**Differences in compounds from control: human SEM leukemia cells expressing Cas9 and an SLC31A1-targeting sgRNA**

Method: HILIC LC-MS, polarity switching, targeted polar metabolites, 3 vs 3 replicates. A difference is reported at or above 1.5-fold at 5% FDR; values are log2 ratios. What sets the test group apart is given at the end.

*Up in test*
- Phosphoenolpyruvic acid  +1.3, 3/3 agree
- UDP-GlcNAc  +1.3, 3/3 agree
- Aspartic acid  +1.1, 3/3 agree
- UDP  +0.9, 3/3 agree
- CDP  +0.7, 3/3 agree
- Alanine  +0.7, 3/3 agree
- Sarcosine  +0.7, 3/3 agree
- Serine  +0.6, 3/3 agree

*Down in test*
- Dihydroorotic acid  -5.0, 2/2 agree
- Carbamoyl aspartic acid  -3.8, 3/3 agree
- Glycerol 3-phosphate  -2.4, 3/3 agree
- IMP  -2.1, 3/3 agree
- NADH  -0.8, 3/3 agree
- DHAP  -0.8, 3/3 agree

The two groups: pyruvate and uridine vs vehicle, in SLC31A1 knockout cells. SEM leukemia cells lacking the copper importer SLC31A1 have weakened complex IV activity. Such cells can struggle to regenerate NAD+ and to run the respiration-dependent dihydroorotate dehydrogenase step of pyrimidine synthesis. These knockout cells were given pyruvate, which supports NAD+ regeneration, and uridine, which feeds pyrimidine salvage, for 48 hours.

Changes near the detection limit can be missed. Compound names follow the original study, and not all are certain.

Dihydroorotic acid falls 33-fold and carbamoyl aspartic acid 14-fold, while aspartic acid rises 2.1-fold. Both shifts run opposite to the effect of the knockout itself. UDP, CDP and UDP-GlcNAc increase, and glycerol 3-phosphate and NADH decrease.